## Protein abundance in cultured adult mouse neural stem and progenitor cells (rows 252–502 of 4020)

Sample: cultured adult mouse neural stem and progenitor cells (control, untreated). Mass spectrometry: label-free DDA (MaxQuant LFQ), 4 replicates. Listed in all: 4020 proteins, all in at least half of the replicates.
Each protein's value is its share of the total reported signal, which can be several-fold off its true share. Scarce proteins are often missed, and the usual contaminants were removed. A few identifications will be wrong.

rank	symbol	protein	abundance (%)
252	Smc3	Structural maintenance of chromosomes protein 3	0.081
253	Map2	Microtubule-associated protein 2	0.081
254	Ptbp1	Polypyrimidine tract-binding protein 1	0.081
255	Cbx3	Chromobox protein homolog 3	0.081
256	Atp5po	ATP synthase peripheral stalk subunit OSCP, mitochondrial	0.08
257	Wdr1	WD repeat-containing protein 1	0.079
258	Atp5pd	ATP synthase peripheral stalk subunit d, mitochondrial	0.079
259	Ank2	Ankyrin-2	0.079
260	Uggt1	UDP-glucose:glycoprotein glucosyltransferase 1	0.079
261	Eif4a3	Eukaryotic initiation factor 4A-III	0.079
262	Khdrbs1	KH domain-containing, RNA-binding, signal transduction-associated protein 1	0.079
263	Marcks	Myristoylated alanine-rich C-kinase substrate	0.079
264	Fbl	rRNA 2'-O-methyltransferase fibrillarin	0.079
265	Rpl27	Large ribosomal subunit protein eL27	0.078
266	Chd4	Chromodomain-helicase-DNA-binding protein 4	0.078
267	Rpl7	Large ribosomal subunit protein uL30	0.078
268	Pdha1	Pyruvate dehydrogenase E1 component subunit alpha, somatic form, mitochondrial	0.078
269	Nasp	Nuclear autoantigenic sperm protein	0.077
270	Rps10	Small ribosomal subunit protein eS10	0.077
271	Smc1a	Structural maintenance of chromosomes protein 1A	0.077
272	Rps2	Small ribosomal subunit protein uS5	0.076
273	Qki	KH domain-containing RNA-binding protein QKI	0.076
274	Ptges3	Prostaglandin E synthase 3	0.076
275	Prpf8	Pre-mRNA-processing-splicing factor 8	0.076
276	Nme2	Nucleoside diphosphate kinase B	0.075
277	Taldo1	Transaldolase	0.075
278	Ipo5	Importin-5	0.075
279	Slc3a2	Amino acid transporter heavy chain SLC3A2	0.075
280	Fkbp4	Peptidyl-prolyl cis-trans isomerase FKBP4	0.075
281	Actr3	Actin-related protein 3	0.075
282	Rpl13	Large ribosomal subunit protein eL13	0.075
283	Rpl32	Large ribosomal subunit protein eL32	0.075
284	Hnrnpul2	Heterogeneous nuclear ribonucleoprotein U-like protein 2	0.075
285	Ywhab	14-3-3 protein beta/alpha	0.075
286	Hdlbp	Vigilin	0.075
287	Ilf3	Interleukin enhancer-binding factor 3	0.074
288	H1-5	Histone H1.5	0.073
289	Elavl1	ELAV-like protein 1	0.073
290	Paics	Bifunctional phosphoribosylaminoimidazole carboxylase/phosphoribosylaminoimidazole succinocarboxamide synthetase	0.073
291	Vapa	Vesicle-associated membrane protein-associated protein A	0.073
292	Psmc4	26S proteasome regulatory subunit 6B	0.073
293	Sdhb	Succinate dehydrogenase [ubiquinone] iron-sulfur subunit, mitochondrial	0.073
294	Rpl10a	Large ribosomal subunit protein uL1	0.072
295	Eftud2	116 kDa U5 small nuclear ribonucleoprotein component	0.072
296	Rbmxl1	RNA binding motif protein, X-linked-like-1	0.072
297	Ddah1	N(G),N(G)-dimethylarginine dimethylaminohydrolase 1	0.072
298	Uqcrc2	Cytochrome b-c1 complex subunit 2, mitochondrial	0.072
299	Etfb	Electron transfer flavoprotein subunit beta	0.072
300	Ndufs1	NADH-ubiquinone oxidoreductase 75 kDa subunit, mitochondrial	0.072
301	Rpl18a	Large ribosomal subunit protein eL20	0.071
302	Copa	Coatomer subunit alpha	0.07
303	Myl6	Myosin light polypeptide 6	0.07
304	Cct7	T-complex protein 1 subunit eta	0.07
305	Rpl30	Large ribosomal subunit protein eL30	0.07
306	Psip1	PC4 and SFRS1-interacting protein	0.07
307	Rpl26	Large ribosomal subunit protein uL24	0.068
308	Anxa5	Annexin A5	0.068
309	Atp1a2	Sodium/potassium-transporting ATPase subunit alpha-2	0.067
310	Chd2	Chromodomain-helicase-DNA-binding protein 2	0.067
311	Psmd1	26S proteasome non-ATPase regulatory subunit 1	0.067
312	Cttn	Src substrate cortactin	0.066
313	Acly	ATP-citrate synthase	0.066
314	Psmc5	26S proteasome regulatory subunit 8	0.066
315	Cand1	Cullin-associated NEDD8-dissociated protein 1	0.066
316	Glg1	Golgi apparatus protein 1	0.066
317	Rps19	Small ribosomal subunit protein eS19	0.066
318	Eif2s3x	Eukaryotic translation initiation factor 2 subunit 3, X-linked	0.066
319	Ranbp1	Ran-specific GTPase-activating protein	0.065
320	Txndc5	Thioredoxin domain-containing protein 5	0.065
321	Asns	Asparagine synthetase [glutamine-hydrolyzing]	0.065
322	Rtcb	RNA-splicing ligase RtcB homolog	0.065
323	Ddx17	Probable ATP-dependent RNA helicase DDX17	0.065
324	Acox1	Peroxisomal acyl-coenzyme A oxidase 1	0.065
325	Anxa2	Annexin A2	0.065
326	Ncam1	Neural cell adhesion molecule 1	0.065
327	Rpl27a	Large ribosomal subunit protein uL15	0.064
328	Psmd11	26S proteasome non-ATPase regulatory subunit 11	0.064
329	Ybx1	Y-box-binding protein 1	0.064
330	Tuba1b	Tubulin alpha-1B chain	0.064
331	Eef1b	Elongation factor 1-beta	0.064
332	Mcm6	DNA replication licensing factor MCM6	0.064
333	Dhx15	ATP-dependent RNA helicase DHX15	0.063
334	Mif	Macrophage migration inhibitory factor	0.063
335	Ywhag	14-3-3 protein gamma	0.063
336	Ckap4	Cytoskeleton-associated protein 4	0.063
337	Rps14	Small ribosomal subunit protein uS11	0.063
338	Psma7	Proteasome subunit alpha type-7	0.063
339	Prmt1	Protein arginine N-methyltransferase 1	0.062
340	Hadh	Hydroxyacyl-coenzyme A dehydrogenase, mitochondrial	0.062
341	Serbp1	SERPINE1 mRNA-binding protein 1	0.062
342	Eif2s1	Eukaryotic translation initiation factor 2 subunit 1	0.062
343	Mcm3	DNA replication licensing factor MCM3	0.062
344	Kars1	Lysine--tRNA ligase	0.061
345	Camk2b	Calcium/calmodulin-dependent protein kinase type II subunit beta	0.061
346	Rpl18	Large ribosomal subunit protein eL18	0.061
347	Gars1	Glycine--tRNA ligase	0.061
348	St13	Hsc70-interacting protein	0.061
349	Gpt2	Alanine aminotransferase 2	0.06
350	Psmc6	26S proteasome regulatory subunit 10B	0.06
351	Gnb2	Guanine nucleotide-binding protein G(I)/G(S)/G(T) subunit beta-2	0.06
352	Rpn2	Dolichyl-diphosphooligosaccharide--protein glycosyltransferase subunit 2	0.06
353	Hnrnpdl	Heterogeneous nuclear ribonucleoprotein D-like	0.06
354	Pdhb	Pyruvate dehydrogenase E1 component subunit beta, mitochondrial	0.059
355	Rpl13a	Large ribosomal subunit protein uL13	0.059
356	Erp44	Endoplasmic reticulum resident protein 44	0.059
357	Phb2	Prohibitin-2	0.059
358	Ddb1	DNA damage-binding protein 1	0.059
359	Snrpd2	Small nuclear ribonucleoprotein Sm D2	0.059
360	Vcl	Vinculin	0.059
361	Aldh2	Aldehyde dehydrogenase, mitochondrial	0.058
362	Echs1	Enoyl-CoA hydratase, mitochondrial	0.058
363	Set	Protein SET	0.058
364	Snrpd3	Small nuclear ribonucleoprotein Sm D3	0.057
365	Idh3g	Isocitrate dehydrogenase [NAD] subunit gamma 1, mitochondrial	0.057
366	U2af2	Splicing factor U2AF 65 kDa subunit	0.057
367	Cbx5	Chromobox protein homolog 5	0.057
368	Ptma	Prothymosin alpha	0.057
369	Rab1a	Ras-related protein Rab-1A	0.056
370	Adh5	Alcohol dehydrogenase class-3	0.056
371	Dars1	Aspartate--tRNA ligase, cytoplasmic	0.056
372	Psmd2	26S proteasome non-ATPase regulatory subunit 2	0.056
373	Sf3b1	Splicing factor 3B subunit 1	0.056
374	Dlat	Dihydrolipoyllysine-residue acetyltransferase component of pyruvate dehydrogenase complex, mitochondrial	0.056
375	Macroh2a1	Core histone macro-H2A.1	0.056
376	Coro1c	Coronin-1C	0.055
377	Ddx21	Nucleolar RNA helicase 2	0.055
378	Hk1	Hexokinase-1	0.055
379	Arpc1b	Actin-related protein 2/3 complex subunit 1B	0.055
380	Psma1	Proteasome subunit alpha type-1	0.055
381	Rbm14	RNA-binding protein 14	0.055
382	Yars1	Tyrosine--tRNA ligase, cytoplasmic	0.055
383	Atp1a1	Sodium/potassium-transporting ATPase subunit alpha-1	0.055
384	Rhoa	Transforming protein RhoA	0.054
385	Txndc12	Thioredoxin domain-containing protein 12	0.054
386	Anp32b	Acidic leucine-rich nuclear phosphoprotein 32 family member B	0.054
387	Parp1	Poly [ADP-ribose] polymerase 1	0.054
388	Ap2b1	AP-2 complex subunit beta	0.054
389	Vdac3	Non-selective voltage-gated ion channel VDAC3	0.054
390	Mcm4	DNA replication licensing factor MCM4	0.054
391	Park7	Parkinson disease protein 7 homolog	0.054
392	Ywhah	14-3-3 protein eta	0.053
393	Map4	Microtubule-associated protein 4	0.053
394	Clic4	Chloride intracellular channel protein 4	0.053
395	Luc7l2	Putative RNA-binding protein Luc7-like 2	0.053
396	Myo6	Unconventional myosin-VI	0.053
397	Rps23	Small ribosomal subunit protein uS12	0.053
398	Psmc2	26S proteasome regulatory subunit 7	0.053
399	Erh	Enhancer of rudimentary homolog	0.053
400	Prdx3	Thioredoxin-dependent peroxide reductase, mitochondrial	0.053
401	Rpl22	Large ribosomal subunit protein eL22	0.053
402	Eif3c	Eukaryotic translation initiation factor 3 subunit C	0.053
403	H1-4	Histone H1.4	0.053
404	Atp5pb	ATP synthase peripheral stalk subunit b, mitochondrial	0.053
405	Rps16	Small ribosomal subunit protein uS9	0.053
406	Iars1	Isoleucine--tRNA ligase, cytoplasmic	0.052
407	Copb2	Coatomer subunit beta'	0.052
408	Srsf7	Serine/arginine-rich splicing factor 7	0.052
409	Prdx5	Peroxiredoxin-5, mitochondrial	0.052
410	Lap3	Cytosol aminopeptidase	0.052
411	Rps5	Small ribosomal subunit protein uS7	0.052
412	Mcm7	DNA replication licensing factor MCM7	0.052
413	Rps26	Small ribosomal subunit protein eS26	0.052
414	Cap1	Adenylyl cyclase-associated protein 1	0.051
415	Srrm2	Serine/arginine repetitive matrix protein 2	0.051
416	Eif3b	Eukaryotic translation initiation factor 3 subunit B	0.051
417	P4ha1	Prolyl 4-hydroxylase subunit alpha-1	0.051
418	Lars1	Leucine--tRNA ligase, cytoplasmic	0.051
419	Atp5if1	ATPase inhibitor, mitochondrial	0.051
420	Trap1	Heat shock protein 75 kDa, mitochondrial	0.051
421	Rpl28	Large ribosomal subunit protein eL28	0.051
422	Dpysl3	Dihydropyrimidinase-related protein 3	0.051
423	Psma2	Proteasome subunit alpha type-2	0.05
424	Rbm3	RNA-binding protein 3	0.05
425	Rpl21	Large ribosomal subunit protein eL21	0.05
426	Tmed10	Transmembrane emp24 domain-containing protein 10	0.05
427	Ddah2	Putative hydrolase DDAH2	0.05
428	Psmc3	26S proteasome regulatory subunit 6A	0.05
429	Lasp1	LIM and SH3 domain protein 1	0.05
430	Ppp2ca	Serine/threonine-protein phosphatase 2A catalytic subunit alpha isoform	0.05
431	Cdc42	Cell division control protein 42 homolog	0.05
432	Mthfd1	C-1-tetrahydrofolate synthase, cytoplasmic	0.05
433	Rps20	Small ribosomal subunit protein uS10	0.05
434	Arcn1	Coatomer subunit delta	0.05
435	Smarca5	SWI/SNF-related matrix-associated actin-dependent regulator of chromatin subfamily A member 5	0.05
436	Mthfd1l	Monofunctional C1-tetrahydrofolate synthase, mitochondrial	0.05
437	Cotl1	Coactosin-like protein	0.05
438	Cad	Multifunctional protein CAD	0.05
439	Kif5b	Kinesin-1 heavy chain	0.05
440	Gstp1	Glutathione S-transferase P 1	0.05
441	Psma6	Proteasome subunit alpha type-6	0.05
442	Rab6a	Ras-related protein Rab-6A	0.049
443	Suclg1	Succinate--CoA ligase [ADP/GDP-forming] subunit alpha, mitochondrial	0.049
444	Prep	Prolyl endopeptidase	0.049
445	Ndufv1	NADH dehydrogenase [ubiquinone] flavoprotein 1, mitochondrial	0.049
446	Eif3i	Eukaryotic translation initiation factor 3 subunit I	0.049
447	Rps28	Small ribosomal subunit protein eS28	0.049
448	Caprin1	Caprin-1	0.049
449	Supt16h	FACT complex subunit SPT16	0.049
450	Fubp1	Far upstream element-binding protein 1	0.049
451	Impdh2	Inosine-5'-monophosphate dehydrogenase 2	0.049
452	Gmps	GMP synthase [glutamine-hydrolyzing]	0.049
453	Safb	Scaffold attachment factor B1	0.049
454	Rplp1	Large ribosomal subunit protein P1	0.049
455	Rbbp7	Histone-binding protein RBBP7	0.048
456	Mcm2	DNA replication licensing factor MCM2	0.048
457	Psmc1	26S proteasome regulatory subunit 4	0.048
458	Hnrnpll	Heterogeneous nuclear ribonucleoprotein L-like	0.048
459	Tra2b	Transformer-2 protein homolog beta	0.048
460	Vars1	Valine--tRNA ligase	0.048
461	Rdx	Radixin	0.048
462	Raly	RNA-binding protein Raly	0.048
463	Thrap3	Thyroid hormone receptor-associated protein 3	0.048
464	Gatm	Glycine amidinotransferase, mitochondrial	0.047
465	Sod2	Superoxide dismutase [Mn], mitochondrial	0.047
466	Dctn2	Dynactin subunit 2	0.047
467	G3bp1	Ras GTPase-activating protein-binding protein 1	0.047
468	Npepps	Puromycin-sensitive aminopeptidase	0.047
469	Mars1	Methionine--tRNA ligase, cytoplasmic	0.047
470	Acads	Short-chain specific acyl-CoA dehydrogenase, mitochondrial	0.047
471	Psma5	Proteasome subunit alpha type-5	0.047
472	Nnt	NAD(P) transhydrogenase, mitochondrial	0.047
473	Atp6v1a	V-type proton ATPase catalytic subunit A	0.047
474	Akr1b1	Aldo-keto reductase family 1 member B1	0.047
475	Nap1l1	Nucleosome assembly protein 1-like 1	0.047
476	Lta4h	Leukotriene A-4 hydrolase	0.046
477	Ap2a1	AP-2 complex subunit alpha-1	0.046
478	Txnrd1	Thioredoxin reductase 1, cytoplasmic	0.046
479	Cacybp	Calcyclin-binding protein	0.046
480	Ahcy	Adenosylhomocysteinase	0.046
481	Itgb1	Integrin beta-1	0.046
482	Uba2	SUMO-activating enzyme subunit 2	0.046
483	Lonp1	Lon protease homolog, mitochondrial	0.045
484	Rps25	Small ribosomal subunit protein eS25	0.045
485	Ruvbl1	RuvB-like 1	0.045
486	Psmd13	26S proteasome non-ATPase regulatory subunit 13	0.045
487	Gtf2i	General transcription factor II-I	0.045
488	Hsd17b12	Very-long-chain 3-oxoacyl-CoA reductase	0.045
489	Pds5b	Sister chromatid cohesion protein PDS5 homolog B	0.044
490	Myo5a	Unconventional myosin-Va	0.044
491	Pc	Pyruvate carboxylase, mitochondrial	0.044
492	Gspt1	Eukaryotic peptide chain release factor GTP-binding subunit ERF3A	0.044
493	Bclaf1	Bcl-2-associated transcription factor 1	0.044
494	Usp5	Ubiquitin carboxyl-terminal hydrolase 5	0.044
495	Mcm5	DNA replication licensing factor MCM5	0.044
496	Rars1	Arginine--tRNA ligase, cytoplasmic	0.043
497	Grn	Progranulin	0.043
498	Puf60	Poly(U)-binding-splicing factor PUF60	0.043
499	Psma3	Proteasome subunit alpha type-3	0.043
500	Psmd3	26S proteasome non-ATPase regulatory subunit 3	0.043
501	Ube2l3	Ubiquitin-conjugating enzyme E2 L3	0.043
502	Sf3a1	Splicing factor 3A subunit 1	0.043